# Smg1 (Serine/threonine-protein kinase SMG1), Rattus norvegicus

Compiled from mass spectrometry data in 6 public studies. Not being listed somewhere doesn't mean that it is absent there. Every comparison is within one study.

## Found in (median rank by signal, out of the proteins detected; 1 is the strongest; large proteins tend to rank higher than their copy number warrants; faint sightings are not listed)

spinal cord: rank 2500 of 6900 (2 studies, 1700 to 3300)
NR8383 cells: rank 3000 of 6000 (1 study)
brain: rank 2700 of 3900 (1 study)
INS-1E cells: rank 5900 of 10000 (1 study)

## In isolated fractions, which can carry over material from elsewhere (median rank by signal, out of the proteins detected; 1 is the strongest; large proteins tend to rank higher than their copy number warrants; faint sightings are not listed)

L6 myoblasts, membranes: rank 850 of 6200 (1 study)

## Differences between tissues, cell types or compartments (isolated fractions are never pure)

Rattus norvegicus INS-1E cells | membrane fraction vs total lysate | 1.6× higher (n=3)